**Salmo salar rcn3 Reticulocalbin-3 isoform X1**

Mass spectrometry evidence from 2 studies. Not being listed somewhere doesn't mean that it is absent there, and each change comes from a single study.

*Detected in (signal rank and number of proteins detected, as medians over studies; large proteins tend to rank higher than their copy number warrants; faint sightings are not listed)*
pituitary gland — no. 760 of 9400 (1 study)
skin mucus — no. 530 of 860 (1 study)
telencephalon — no. 4100 of 9700 (1 study)